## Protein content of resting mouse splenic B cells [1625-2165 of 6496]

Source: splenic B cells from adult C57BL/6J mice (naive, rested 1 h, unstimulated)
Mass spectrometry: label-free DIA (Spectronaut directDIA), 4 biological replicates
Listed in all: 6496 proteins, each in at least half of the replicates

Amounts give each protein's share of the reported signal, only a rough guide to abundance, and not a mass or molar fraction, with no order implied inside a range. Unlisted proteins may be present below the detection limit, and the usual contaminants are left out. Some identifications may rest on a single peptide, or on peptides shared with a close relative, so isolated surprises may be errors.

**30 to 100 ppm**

| Gene | Protein |
| --- | --- |
| Aatf | Protein AATF |
| Abcd1 | ATP-binding cassette sub-family D member 1 |
| Abcf3 | ATP-binding cassette sub-family F member 3 |
| Abi1 | Abl interactor 1 |
| Acat2 | Acetyl-CoA acetyltransferase, cytosolic |
| Acy1 | Aminoacylase-1 |
| Ada | Adenosine deaminase |
| Adar | Double-stranded RNA-specific adenosine deaminase |
| Adprs | ADP-ribosylhydrolase ARH3 |
| Agps | Alkyldihydroxyacetonephosphate synthase, peroxisomal |
| Akap8l | A-kinase anchor protein 8-like |
| Aldh16a1 | Aldehyde dehydrogenase family 16 member A1 |
| Aldh4a1 | Delta-1-pyrroline-5-carboxylate dehydrogenase, mitochondrial |
| Ankle2 | Ankyrin repeat and LEM domain-containing protein 2 |
| Anxa2 | Annexin A2 |
| Ap1g2 | AP-1 complex subunit gamma-like 2 |
| Appl1 | DCC-interacting protein 13-alpha |
| Arb2a | Cotranscriptional regulator ARB2A |
| Arf4 | ADP-ribosylation factor 4 |
| Arf5 | ADP-ribosylation factor 5 |
| Arfgap2 | ADP-ribosylation factor GTPase-activating protein 2 |
| Arfgef2 | Brefeldin A-inhibited guanine nucleotide-exchange protein 2 |
| Arfip1 | Arfaptin-1 |
| Arglu1 | Arginine and glutamate-rich protein 1 |
| Arhgap1 | Rho GTPase-activating protein 1 |
| Arhgap15 | Rho GTPase-activating protein 15 |
| Arhgap9 | Q8Rho GTPase activating protein 9 |
| Arhgef7 | Rho guanine nucleotide exchange factor 7 |
| Arl1 | ADP-ribosylation factor-like protein 1 |
| Arl6ip5 | PRA1 family protein 3 |
| Arl8b | ADP-ribosylation factor-like protein 8B |
| Armc10 | Armadillo repeat-containing protein 10 |
| Armc8 | Armadillo repeat-containing protein 8 |
| Arpc1a | Actin-related protein 2/3 complex subunit 1A |
| Arpp19 | cAMP-regulated phosphoprotein 19 |
| As3mt | Arsenite methyltransferase |
| Ash2l | Set1/Ash2 histone methyltransferase complex subunit ASH2 |
| Asl | Argininosuccinate lyase |
| Asrgl1 | Isoaspartyl peptidase/L-asparaginase |
| Ass1 | Argininosuccinate synthase |
| Atad1 | Outer mitochondrial transmembrane helix translocase |
| Atp1b3 | Sodium/potassium-transporting ATPase subunit beta-3 |
| Atp5if1 | ATPase inhibitor, mitochondrial |
| Atp5mk | ATP synthase F(0) complex subunit k, mitochondrial |
| Atp6v1c1 | V-type proton ATPase subunit C 1 |
| Bacc1 | BPTF-associated chromatin complex component 1 |
| Bag1 | BAG family molecular chaperone regulator 1 |
| Bag5 | BAG family molecular chaperone regulator 5 |
| Bag6 | Large proline-rich protein BAG6 |
| Bcl10 | B-cell lymphoma/leukemia 10 |
| Bcl7b | B-cell CLL/lymphoma 7 protein family member B |
| Birc6 | Dual E2 ubiquitin-conjugating enzyme/E3 ubiquitin-protein ligase BIRC6 |
| Blk | Tyrosine-protein kinase Blk |
| Bnip1 | Vesicle transport protein SEC20 |
| Bphl | Serine hydrolase BPHL |
| Bpnt1 | 3'(2'),5'-bisphosphate nucleotidase 1 |
| Brd3 | Bromodomain-containing protein 3 |
| Btaf1 | E9B-TFIID TATA-box binding protein associated factor 1 |
| Btf3l4 | Transcription factor BTF3 homolog 4 |
| Bysl | Bystin |
| Bzw2 | eIF5-mimic protein 1 |
| Ca2 | Carbonic anhydrase 2 |
| Carmil2 | Capping protein, Arp2/3 and myosin-I linker protein 2 |
| Cars1 | Cysteine--tRNA ligase, cytoplasmic |
| Cc2d1b | Coiled-coil and C2 domain-containing protein 1B |
| Ccdc12 | Coiled-coil domain-containing protein 12 |
| Ccdc22 | Coiled-coil domain-containing protein 22 |
| Ccdc47 | PAT complex subunit CCDC47 |
| Ccdc93 | Coiled-coil domain-containing protein 93 |
| Cd47 | Leukocyte surface antigen CD47 |
| Cd48 | CD48 antigen |
| Cdk13 | Cyclin-dependent kinase 13 |
| Cdk5rap3 | CDK5 regulatory subunit-associated protein 3 |
| Cdkn1b | Cyclin-dependent kinase inhibitor 1B |
| Cebpz | CCAAT/enhancer-binding protein zeta |
| Celf1 | CUGBP Elav-like family member 1 |
| Cep170 | Centrosomal protein of 170 kDa |
| Cep250 | Centrosome-associated protein CEP250 |
| Cept1 | Choline/ethanolaminephosphotransferase 1 |
| Cetn2 | Centrin-2 |
| Cfdp1 | Craniofacial development protein 1 |
| Chd1 | Chromodomain-helicase-DNA-binding protein 1 |
| Chd2 | Chromodomain-helicase-DNA-binding protein 2 |
| Chd8 | Chromodomain-helicase-DNA-binding protein 8 |
| Chmp1a | Charged multivesicular body protein 1a |
| Chmp2a | Charged multivesicular body protein 2a |
| Chuk | Inhibitor of nuclear factor kappa-B kinase subunit alpha |
| Cisd1 | CDGSH iron-sulfur domain-containing protein 1 |
| Clasp2 | CLIP-associating protein 2 |
| Clic4 | Chloride intracellular channel protein 4 |
| Clip1 | CAP-Gly domain-containing linker protein 1 |
| Cnot3 | CCR4-NOT transcription complex subunit 3 |
| Cnrip1 | CB1 cannabinoid receptor-interacting protein 1 |
| Cntrl | Centriolin |
| Cops2 | COP9 signalosome complex subunit 2 |
| Cops3 | COP9 signalosome complex subunit 3 |
| Cops5 | COP9 signalosome complex subunit 5 |
| Cpsf7 | Cleavage and polyadenylation specificity factor subunit 7 |
| Cpt2 | Carnitine O-palmitoyltransferase 2, mitochondrial |
| Cr2 | Complement receptor type 2 |
| Crebbp | Histone lysine acetyltransferase CREBBP |
| Crkl | Crk-like protein |
| Cryl1 | Lambda-crystallin homolog |
| Csnk1a1 | Casein kinase I isoform alpha |
| Ctc1 | CST complex subunit CTC1 |
| Ctsz | Cathepsin Z |
| Cwc27 | Spliceosome-associated protein CWC27 homolog |
| Cyria | CYFIP-related Rac1 interactor A |
| Cyth1 | Cytohesin-1 |
| Ddi2 | Protein DDI1 homolog 2 |
| Ddx24 | ATP-dependent RNA helicase DDX24 |
| Ddx41 | Probable ATP-dependent RNA helicase DDX41 |
| Decr1 | 2,4-dienoyl-CoA reductase [(3E)-enoyl-CoA-producing], mitochondrial |
| Def6 | Differentially expressed in FDCP 6 |
| Dennd3 | DENN domain-containing protein 3 |
| Dennd5b | DENN domain-containing protein 5B |
| Dffb | DNA fragmentation factor subunit beta |
| Dhx29 | ATP-dependent RNA helicase DHX29 |
| Dhx36 | ATP-dependent DNA/RNA helicase DHX36 |
| Dhx37 | Q6DEAH (Asp-Glu-Ala-His) box polypeptide 37 |
| Dimt1 | Dimethyladenosine transferase |
| Dmap1 | DNA methyltransferase 1-associated protein 1 |
| Dmxl1 | DmX-like protein 1 |
| Dnajc11 | DnaJ homolog subfamily C member 11 |
| Dpp4 | Dipeptidyl peptidase 4 |
| Drap1 | Dr1-associated corepressor |
| Drg2 | Developmentally-regulated GTP-binding protein 2 |
| Dstn | Destrin |
| Dus3l | tRNA-dihydrouridine(47) synthase [NAD(P)(+)]-like |
| Dync1i2 | Cytoplasmic dynein 1 intermediate chain 2 |
| Ebp | 3-beta-hydroxysteroid-Delta(8),Delta(7)-isomerase |
| Efl1 | Elongation factor-like GTPase 1 |
| Eif1 | Eukaryotic translation initiation factor 1 |
| Eif1a | Eukaryotic translation initiation factor 1A |
| Eif2a | Eukaryotic translation initiation factor 2A |
| Eif3f | Eukaryotic translation initiation factor 3 subunit F |
| Eif3j2 | Eukaryotic translation initiation factor 3 subunit J-B |
| Elp2 | Elongator complex protein 2 |
| Ermp1 | Endoplasmic reticulum metallopeptidase 1 |
| Ethe1 | Persulfide dioxygenase ETHE1, mitochondrial |
| Exosc1 | Exosome complex component CSL4 |
| Exosc2 | Exosome complex component RRP4 |
| Exosc4 | Exosome complex component RRP41 |
| Exosc5 | Exosome complex component RRP46 |
| Exosc8 | Exosome complex component RRP43 |
| Faf2 | FAS-associated factor 2 |
| Fam136a | Protein FAM136A |
| Fam50a | Protein FAM50A |
| Fbxo22 | F-box only protein 22 |
| Fcer2 | Low affinity immunoglobulin epsilon Fc receptor |
| Fchsd2 | F-BAR and double SH3 domains protein 2 |
| Fgd2 | FYVE, RhoGEF and PH domain-containing protein 2 |
| Fhod1 | FH1/FH2 domain-containing protein 1 |
| Fmr1 | Fragile X messenger ribonucleoprotein 1 |
| Fn1 | Fibronectin |
| Foxp1 | Forkhead box protein P1 |
| Fxr1 | RNA-binding protein FXR1 |
| Gabarapl2 | Gamma-aminobutyric acid receptor-associated protein-like 2 |
| Galk1 | Galactokinase |
| Galk2 | N-acetylgalactosamine kinase |
| Ganc | Neutral alpha-glucosidase C |
| Gbp3 | Guanylate-binding protein 3 |
| Gcc1 | GRIP and coiled-coil domain-containing protein 1 |
| Gcdh | Glutaryl-CoA dehydrogenase, mitochondrial |
| Gclc | Glutamate--cysteine ligase catalytic subunit |
| Get3 | ATPase GET3 |
| Gfm1 | Elongation factor G, mitochondrial |
| Gfpt1 | Glutamine--fructose-6-phosphate aminotransferase [isomerizing] 1 |
| Gfus | GDP-L-fucose synthase |
| Ggct | Gamma-glutamylcyclotransferase |
| Gmfb | Glia maturation factor beta |
| Gmfg | Glia maturation factor gamma |
| Gmppb | Mannose-1-phosphate guanylyltransferase catalytic subunit beta |
| Gnai3 | Guanine nucleotide-binding protein G(i) subunit alpha-3 |
| Gne | Bifunctional UDP-N-acetylglucosamine 2-epimerase/N-acetylmannosamine kinase |
| Gnl2 | Nucleolar GTP-binding protein 2 |
| Gnpda1 | Glucosamine-6-phosphate deaminase 1 |
| Golga2 | Golgin subfamily A member 2 |
| Golga3 | Golgin subfamily A member 3 |
| Golga5 | Golgin subfamily A member 5 |
| Gpx4 | Phospholipid hydroperoxide glutathione peroxidase GPX4 |
| Grap | GRB2-related adapter protein |
| Gsdmd | Gasdermin-D |
| Gspt2 | Eukaryotic peptide chain release factor GTP-binding subunit ERF3B |
| Gtf2f1 | General transcription factor IIF subunit 1 |
| Gtf3c4 | General transcription factor 3C polypeptide 4 |
| Gtpbp1 | GTP-binding protein 1 |
| H2-Q7 | H-2 class I histocompatibility antigen, Q7 alpha chain |
| Hars2 | Histidine--tRNA ligase, mitochondrial |
| Hdhd5 | Haloacid dehalogenase-like hydrolase domain-containing 5 |
| Heatr5b | HEAT repeat-containing protein 5B |
| Hint1 | Adenosine 5'-monophosphoramidase HINT1 |
| Hk2 | Hexokinase-2 |
| Hmgcl | Hydroxymethylglutaryl-CoA lyase, mitochondrial |
| Hsdl1 | Inactive hydroxysteroid dehydrogenase-like protein 1 |
| Htra2 | Serine protease HTRA2, mitochondrial |
| Htt | Huntingtin |
| Iah1 | Isoamyl acetate-hydrolyzing esterase 1 homolog |
| Il4i1 | L-amino-acid oxidase |
| Ilkap | Integrin-linked kinase-associated serine/threonine phosphatase 2C |
| Inpp5f | Phosphatidylinositide phosphatase SAC2 |
| Ints10 | Integrator complex subunit 10 |
| Ints4 | Integrator complex subunit 4 |
| Ints6 | Integrator complex subunit 6 |
| Ints7 | Integrator complex subunit 7 |
| Ipo7 | Importin-7 |
| Ipo9 | Importin-9 |
| Iqgap2 | Ras GTPase-activating-like protein IQGAP2 |
| Irf4 | Interferon regulatory factor 4 |
| Isg20l2 | Interferon-stimulated 20 kDa exonuclease-like 2 |
| Kbtbd11 | Kelch repeat and BTB domain-containing protein 11 |
| Kdm5a | Lysine-specific demethylase 5A |
| Kif2a | Kinesin-like protein KIF2A |
| Kpna3 | Importin subunit alpha-4 |
| Krr1 | KRR1 small subunit processome component homolog |
| Kynu | Kynureninase |
| Lamp2 | Lysosome-associated membrane glycoprotein 2 |
| Las1l | Ribosomal biogenesis protein LAS1L |
| Lemd3 | Inner nuclear membrane protein Man1 |
| Lgals1 | Galectin-1 |
| Lman1 | Protein ERGIC-53 |
| Lpcat1 | Lysophosphatidylcholine acyltransferase 1 |
| Lrch1 | Leucine-rich repeat and calponin homology domain-containing protein 1 |
| Lrrk2 | Leucine-rich repeat serine/threonine-protein kinase 2 |
| Ly6d | Lymphocyte antigen 6D |
| Lyar | Cell growth-regulating nucleolar protein |
| Lzic | Protein LZIC |
| Macroh2a2 | Core histone macro-H2A.2 |
| Mad1l1 | Mitotic spindle assembly checkpoint protein MAD1 |
| Malt1 | Mucosa-associated lymphoid tissue lymphoma translocation protein 1 homolog |
| Man1a1 | Mannosyl-oligosaccharide 1,2-alpha-mannosidase IA |
| Man2a1 | Alpha-mannosidase 2 |
| Mapk14 | Mitogen-activated protein kinase 14 |
| Mark2 | Serine/threonine-protein kinase MARK2 |
| Mbd2 | Methyl-CpG-binding domain protein 2 |
| Mccc1 | Methylcrotonoyl-CoA carboxylase subunit alpha, mitochondrial |
| Mdc1 | Mediator of DNA damage checkpoint protein 1 |
| Med23 | Mediator of RNA polymerase II transcription subunit 23 |
| Metap2 | Methionine aminopeptidase 2 |
| Mettl16 | RNA N(6)-adenosine-methyltransferase METTL16 |
| Mettl3 | N(6)-adenosine-methyltransferase catalytic subunit METTL3 |
| Mfap1a/Mfap1b | Microfibrillar-associated protein 1A |
| Mia3 | Transport and Golgi organization protein 1 homolog |
| Mideas | A0A1Y7Mitotic deacetylase associated SANT domain protein |
| Mob4 | MOB-like protein phocein |
| Morf4l1 | Mortality factor 4-like protein 1 |
| Mrpl12 | Large ribosomal subunit protein bL12m |
| Mrpl37 | Large ribosomal subunit protein mL37 |
| Msra | Mitochondrial peptide methionine sulfoxide reductase |
| Mta3 | Metastasis-associated protein MTA3 |
| Mtmr3 | Phosphatidylinositol-3,5-bisphosphate 3-phosphatase MTMR3 |
| Mtor | Serine/threonine-protein kinase mTOR |
| Mtpap | Poly(A) RNA polymerase, mitochondrial |
| Mtx1 | Metaxin-1 |
| Myl4 | Myosin light chain 4 |
| Myl6 | Myosin light polypeptide 6 |
| Myo9b | Unconventional myosin-IXb |
| Naxe | NAD(P)H-hydrate epimerase |
| Nbas | E9Neuroblastoma amplified sequence |
| Nceh1 | Neutral cholesterol ester hydrolase 1 |
| Ncoa3 | Nuclear receptor coactivator 3 |
| Ndufa12 | NADH dehydrogenase [ubiquinone] 1 alpha subcomplex subunit 12 |
| Ndufa2 | NADH dehydrogenase [ubiquinone] 1 alpha subcomplex subunit 2 |
| Ndufa6 | NADH dehydrogenase [ubiquinone] 1 alpha subcomplex subunit 6 |
| Ndufb10 | NADH dehydrogenase [ubiquinone] 1 beta subcomplex subunit 10 |
| Ndufb4 | NADH dehydrogenase [ubiquinone] 1 beta subcomplex subunit 4 |
| Ndufs4 | NADH dehydrogenase [ubiquinone] iron-sulfur protein 4, mitochondrial |
| Ndufs5 | NADH dehydrogenase [ubiquinone] iron-sulfur protein 5 |
| Nedd9 | Enhancer of filamentation 1 |
| Nek7 | Serine/threonine-protein kinase Nek7 |
| Nek9 | Serine/threonine-protein kinase Nek9 |
| Nelfb | Negative elongation factor B |
| Nelfcd | Negative elongation factor D |
| Nfatc1 | Nuclear factor of activated T-cells, cytoplasmic 1 |
| Nfrkb | Nuclear factor related to kappa-B-binding protein |
| Nfyc | Nuclear transcription factor Y subunit gamma |
| Nifk | MKI67 FHA domain-interacting nucleolar phosphoprotein |
| Nipsnap2 | Protein NipSnap homolog 2 |
| Nipsnap3b | Protein NipSnap homolog 3B |
| Nme3 | Nucleoside diphosphate kinase 3 |
| Nmi | N-myc-interactor |
| Nol11 | Nucleolar protein 11 |
| Nol6 | Nucleolar protein 6 |
| Nomo1 | BOS complex subunit NOMO1 |
| Nop10 | H/ACA ribonucleoprotein complex subunit 3 |
| Nop9 | Nucleolar protein 9 |
| Nploc4 | Nuclear protein localization protein 4 homolog |
| Npm3 | Nucleoplasmin-3 |
| Nr3c1 | Glucocorticoid receptor |
| Nt5c3a | Cytosolic 5'-nucleotidase 3A |
| Nt5dc1 | 5'-nucleotidase domain-containing protein 1 |
| Nub1 | NEDD8 ultimate buster 1 |
| Nudt16l1 | Tudor-interacting repair regulator protein |
| Nudt5 | ADP-sugar pyrophosphatase |
| Nup188 | Nucleoporin NUP188 |
| Nup37 | Nucleoporin Nup37 |
| Nup50 | Nuclear pore complex protein Nup50 |
| Nup62 | Nuclear pore glycoprotein p62 |
| Nup88 | Nuclear pore complex protein Nup88 |
| Oard1 | ADP-ribose glycohydrolase OARD1 |
| Ociad1 | OCIA domain-containing protein 1 |
| Osbp | Oxysterol-binding protein 1 |
| Osbpl8 | Oxysterol-binding protein-related protein 8 |
| Osgep | tRNA N6-adenosine threonylcarbamoyltransferase |
| Otulin | Ubiquitin thioesterase otulin |
| P06330 | Ig heavy chain V region AC38 205.12 |
| Pacsin2 | Protein kinase C and casein kinase substrate in neurons protein 2 |
| Parp9 | Protein mono-ADP-ribosyltransferase PARP9 |
| Paxbp1 | PAX3- and PAX7-binding protein 1 |
| Pccb | Propionyl-CoA carboxylase beta chain, mitochondrial |
| Pcf11 | Pre-mRNA cleavage complex 2 protein Pcf11 |
| Pcmt1 | Protein-L-isoaspartate(D-aspartate) O-methyltransferase |
| Pcnp | PEST proteolytic signal-containing nuclear protein |
| Pdk3 | [Pyruvate dehydrogenase (acetyl-transferring)] kinase isozyme 3, mitochondrial |
| Pdlim1 | PDZ and LIM domain protein 1 |
| Pdlim5 | PDZ and LIM domain protein 5 |
| Pes1 | Pescadillo homolog |
| Pfdn2 | Prefoldin subunit 2 |
| Pfdn6 | Prefoldin subunit 6 |
| Pfkm | ATP-dependent 6-phosphofructokinase, muscle type |
| Pgp | Glycerol-3-phosphate phosphatase |
| Phf6 | PHD finger protein 6 |
| Phf8 | Histone lysine demethylase PHF8 |
| Pik3c3 | Phosphatidylinositol 3-kinase catalytic subunit type 3 |
| Pin4 | Peptidyl-prolyl cis-trans isomerase NIMA-interacting 4 |
| Pip4k2b | Phosphatidylinositol 5-phosphate 4-kinase type-2 beta |
| Plekha2 | Pleckstrin homology domain-containing family A member 2 |
| Plekhf2 | Pleckstrin homology domain-containing family F member 2 |
| Plekho2 | Pleckstrin homology domain-containing family O member 2 |
| Plin3 | Perilipin-3 |
| Pnpt1 | Polyribonucleotide nucleotidyltransferase 1, mitochondrial |
| Pogz | Pogo transposable element with ZNF domain |
| Pola1 | DNA polymerase alpha catalytic subunit |
| Pold2 | DNA polymerase delta subunit 2 |
| Polr1a | DNA-directed RNA polymerase I subunit RPA1 |
| Polr2c | DNA-directed RNA polymerase II subunit RPB3 |
| Polr2e | DNA-directed RNA polymerases I, II, and III subunit RPABC1 |
| Pop1 | Q8Processing of 1, ribonuclease P/MRP family, (S. cerevisiae) |
| Pou2f2 | POU domain, class 2, transcription factor 2 |
| Ppa2 | Inorganic pyrophosphatase 2, mitochondrial |
| Ppat | Amidophosphoribosyltransferase |
| Ppp1cb | Serine/threonine-protein phosphatase PP1-beta catalytic subunit |
| Ppp1r10 | Serine/threonine-protein phosphatase 1 regulatory subunit 10 |
| Ppp2r5a | Serine/threonine-protein phosphatase 2A 56 kDa regulatory subunit alpha isoform |
| Ppp4c | Serine/threonine-protein phosphatase 4 catalytic subunit |
| Ppp5c | Serine/threonine-protein phosphatase 5 |
| Ppp6c | Serine/threonine-protein phosphatase 6 catalytic subunit |
| Prdx4 | Peroxiredoxin-4 |
| Preb | Guanine nucleotide-exchange factor SEC12 |
| Prkdc | DNA-dependent protein kinase catalytic subunit |
| Prmt5 | Protein arginine N-methyltransferase 5 |
| Prpf38a | Pre-mRNA-splicing factor 38A |
| Prps2 | Ribose-phosphate pyrophosphokinase 2 |
| Prxl2a | Peroxiredoxin-like 2A |
| Psat1 | Phosphoserine aminotransferase |
| Psmb6 | Proteasome subunit beta type-6 |
| Psmb7 | Proteasome subunit beta type-7 |
| Psmb9 | Proteasome subunit beta type-9 |
| Ptcd3 | Small ribosomal subunit protein mS39 |
| Ptpn11 | Tyrosine-protein phosphatase non-receptor type 11 |
| Pum1 | Pumilio homolog 1 |
| Pura | Transcriptional activator protein Pur-alpha |
| Pus1 | Pseudouridylate synthase 1 homolog |
| Pwp2 | Periodic tryptophan protein 2 homolog |
| Pycard | Apoptosis-associated speck-like protein containing a CARD |
| Pycr3 | Pyrroline-5-carboxylate reductase 3 |
| Qki | KH domain-containing RNA-binding protein QKI |
| QNG1 | Queuosine 5'-phosphate N-glycosylase/hydrolase |
| Rab35 | Ras-related protein Rab-35 |
| Rab8b | Ras-related protein Rab-8B |
| Ralgps2 | Ras-specific guanine nucleotide-releasing factor RalGPS2 |
| Rars2 | Probable arginine--tRNA ligase, mitochondrial |
| Rbbp7 | Histone-binding protein RBBP7 |
| Rbm4 | RNA-binding protein 4 |
| Rbm42 | RNA-binding protein 42 |
| Rbm5 | RNA-binding protein 5 |
| Rcn2 | Reticulocalbin-2 |
| Rexo2 | Oligoribonuclease, mitochondrial |
| Rexo4 | RNA exonuclease 4 |
| Rfc3 | Replication factor C subunit 3 |
| Rfc4 | Replication factor C subunit 4 |
| Rfc5 | Replication factor C subunit 5 |
| Rftn1 | Raftlin |
| Rfx1 | MHC class II regulatory factor RFX1 |
| Rhof | Rho-related GTP-binding protein RhoF |
| Rhot1 | Mitochondrial Rho GTPase 1 |
| Ric8a | Chaperone Ric-8A |
| Rpl10 | Large ribosomal subunit protein uL16 |
| Rpl29 | Large ribosomal subunit protein eL29 |
| Rpl37a | Large ribosomal subunit protein eL43 |
| Rps27 | Small ribosomal subunit protein eS27 |
| Rragc | Ras-related GTP-binding protein C |
| Rrp9 | U3 small nucleolar RNA-interacting protein 2 |
| Rrs1 | Ribosome biogenesis regulatory protein homolog |
| Rtn3 | Reticulon-3 |
| Rtn4 | Reticulon-4 |
| Runx1 | Runt-related transcription factor 1 |
| Sap130 | Histone deacetylase complex subunit SAP130 |
| Sap30bp | SAP30-binding protein |
| Sbno1 | Protein strawberry notch homolog 1 |
| Scaf11 | E9SR-related CTD-associated factor 11 |
| Scaf4 | SR-related and CTD-associated factor 4 |
| Scaf8 | SR-related and CTD-associated factor 8 |
| Scly | Selenocysteine lyase |
| Scyl2 | SCY1-like protein 2 |
| Sdad1 | Protein SDA1 homolog |
| Sec11c | Signal peptidase complex catalytic subunit SEC11C |
| Sec23ip | SEC23-interacting protein |
| Sec24b | Q80Sec24 related gene family, member B (S. cerevisiae) |
| Sec63 | Translocation protein SEC63 homolog |
| Seh1l | Nucleoporin SEH1 |
| Serf2 | Small EDRK-rich factor 2 |
| Setd1a | Histone-lysine N-methyltransferase SETD1A |
| Setd2 | Histone-lysine N-methyltransferase SETD2 |
| Sf3a2 | Splicing factor 3A subunit 2 |
| Sf3b4 | Splicing factor 3B subunit 4 |
| Sh3gl1 | Endophilin-A2 |
| Sh3glb1 | Endophilin-B1 |
| Shmt1 | Serine hydroxymethyltransferase, cytosolic |
| Sirt7 | NAD-dependent protein deacetylase sirtuin-7 |
| Skic8 | Superkiller complex protein 8 |
| Slc25a1 | Tricarboxylate transport protein, mitochondrial |
| Slc25a20 | Mitochondrial carnitine/acylcarnitine carrier protein |
| Slc44a2 | Choline transporter-like protein 2 |
| Smarca2 | SWI/SNF-related matrix-associated actin-dependent regulator of chromatin subfamily A member 2 |
| Smarcd1 | SWI/SNF-related matrix-associated actin-dependent regulator of chromatin subfamily D member 1 |
| Smc4 | Structural maintenance of chromosomes protein 4 |
| Smc6 | Structural maintenance of chromosomes protein 6 |
| Smndc1 | Survival of motor neuron-related-splicing factor 30 |
| Sms | Spermine synthase |
| Snrpb2 | U2 small nuclear ribonucleoprotein B'' |
| Snrpf | Small nuclear ribonucleoprotein F |
| Snrpg | Small nuclear ribonucleoprotein G |
| Snx12 | Sorting nexin-12 |
| Snx27 | Sorting nexin-27 |
| Sp140 | Q6Sp140 nuclear body protein |
| Spag7 | Sperm-associated antigen 7 |
| Spcs1 | Signal peptidase complex subunit 1 |
| Spg21 | Maspardin |
| Srcap | A0A087Snf2-related CREBBP activator protein |
| Srm | Spermidine synthase |
| Srpra | Signal recognition particle receptor subunit alpha |
| Srprb | Signal recognition particle receptor subunit beta |
| Srsf9 | Serine/arginine-rich splicing factor 9 |
| Stim1 | Stromal interaction molecule 1 |
| Stk17b | Serine/threonine-protein kinase 17B |
| Stk26 | Serine/threonine-protein kinase 26 |
| Stk38 | Serine/threonine-protein kinase 38 |
| Stoml2 | Stomatin-like protein 2, mitochondrial |
| Strip1 | Striatin-interacting protein 1 |
| Strn4 | Striatin-4 |
| Sts | Steryl-sulfatase |
| Stxbp2 | Syntaxin-binding protein 2 |
| Supt4h1a/Supt4h1b | Transcription elongation factor SPT4-A |
| Supv3l1 | ATP-dependent RNA helicase SUPV3L1, mitochondrial |
| Surf4 | Surfeit locus protein 4 |
| Suz12 | Polycomb protein Suz12 |
| Taf5 | Transcription initiation factor TFIID subunit 5 |
| Taf6 | Transcription initiation factor TFIID subunit 6 |
| Taok3 | Serine/threonine-protein kinase TAO3 |
| Tapt1 | Transmembrane anterior posterior transformation protein 1 |
| Tasor | Protein TASOR |
| Tbc1d15 | TBC1 domain family member 15 |
| Tbcc | Tubulin-specific chaperone C |
| Tbcd | Tubulin-specific chaperone D |
| Tbk1 | Serine/threonine-protein kinase TBK1 |
| Tbl1x | F-box-like/WD repeat-containing protein TBL1X |
| Terf2 | Telomeric repeat-binding factor 2 |
| Tes | Testin |
| Tex10 | Testis-expressed protein 10 |
| Tfrc | Transferrin receptor protein 1 |
| Thoc5 | THO complex subunit 5 homolog |
| Thumpd3 | tRNA (guanine(6)-N(2))-methyltransferase THUMP3 |
| Tia1 | Cytotoxic granule associated RNA binding protein TIA1 |
| Timm50 | Mitochondrial import inner membrane translocase subunit TIM50 |
| Tiprl | TIP41-like protein |
| Tm9sf2 | Transmembrane 9 superfamily member 2 |
| Top2a | DNA topoisomerase 2-alpha |
| Tp53bp1 | TP53-binding protein 1 |
| Trappc5 | Trafficking protein particle complex subunit 5 |
| Trappc8 | A0A286Trafficking protein particle complex 8 |
| Trim33 | E3 ubiquitin-protein ligase TRIM33 |
| Trir | Telomerase RNA component interacting RNase |
| Tsfm | Elongation factor Ts, mitochondrial |
| Ttpal | Alpha-tocopherol transfer protein-like |
| Tubg1 | Tubulin gamma-1 chain |
| Tubgcp2 | Gamma-tubulin complex component 2 |
| Tubgcp3 | Gamma-tubulin complex component 3 |
| Tut1 | Speckle targeted PIP5K1A-regulated poly(A) polymerase |
| Uba3 | NEDD8-activating enzyme E1 catalytic subunit |
| Uba7 | Ubiquitin-like modifier-activating enzyme 7 |
| Ubap2l | Ubiquitin-associated protein 2-like |
| Ube2d2 | Ubiquitin-conjugating enzyme E2 D2 |
| Ube2z | Ubiquitin-conjugating enzyme E2 Z |
| Ube3a | Ubiquitin-protein ligase E3A |
| Ubxn1 | UBX domain-containing protein 1 |
| Ubxn7 | UBX domain-containing protein 7 |
| Ufd1 | Ubiquitin recognition factor in ER-associated degradation protein 1 |
| Upf2 | Regulator of nonsense transcripts 2 |
| Urb1 | Nucleolar pre-ribosomal-associated protein 1 |
| Usp15 | Ubiquitin carboxyl-terminal hydrolase 15 |
| Usp19 | Ubiquitin carboxyl-terminal hydrolase 19 |
| Usp25 | Ubiquitin carboxyl-terminal hydrolase 25 |
| Usp4 | Ubiquitin carboxyl-terminal hydrolase 4 |
| Utp14a | U3 small nucleolar RNA-associated protein 14 homolog A |
| Utp15 | U3 small nucleolar RNA-associated protein 15 homolog |
| Utp4 | U3 small nucleolar RNA-associated protein 4 homolog |
| Utp6 | U3 small nucleolar RNA-associated protein 6 homolog |
| Uvrag | UV radiation resistance-associated protein |
| Vbp1 | Prefoldin subunit 3 |
| Vps11 | Vacuolar protein sorting-associated protein 11 homolog |
| Vps13c | Intermembrane lipid transfer protein VPS13C |
| Vps18 | Vacuolar protein sorting-associated protein 18 homolog |
| Vps29 | Vacuolar protein sorting-associated protein 29 |
| Vps33a | Vacuolar protein sorting-associated protein 33A |
| Vps33b | Vacuolar protein sorting-associated protein 33B |
| Vps36 | Vacuolar protein-sorting-associated protein 36 |
| Vps39 | Vam6/Vps39-like protein |
| Vti1b | Vesicle transport through interaction with t-SNAREs homolog 1B |
| Vwa8 | von Willebrand factor A domain-containing protein 8 |
| Washc2 | WASH complex subunit 2 |
| Washc4 | WASH complex subunit 4 |
| Wdr18 | WD repeat-containing protein 18 |
| Wdr33 | pre-mRNA 3' end processing protein WDR33 |
| Wdr44 | WD repeat-containing protein 44 |
| Wdr46 | WD repeat-containing protein 46 |
| Wdr81 | WD repeat-containing protein 81 |
| Wdr91 | WD repeat-containing protein 91 |
| Wiz | Protein Wiz |
| Wnk1 | Serine/threonine-protein kinase WNK1 |
| Ykt6 | Synaptobrevin homolog YKT6 |
| Ylpm1 | YLP motif-containing protein 1 |
| Yme1l1 | ATP-dependent zinc metalloprotease YME1L1 |
| Zc3h15 | Zinc finger CCCH domain-containing protein 15 |
| Zc3h18 | Zinc finger CCCH domain-containing protein 18 |
| Zc3h4 | Zinc finger CCCH domain-containing protein 4 |
| Zmynd8 | Q80Protein kinase C binding protein 1 |
| Znf22 | Zinc finger protein 22 |
| Znf512 | Zinc finger protein 512 |
| Znf593 | Zinc finger protein 593 |
| Zranb2 | Zinc finger Ran-binding domain-containing protein 2 |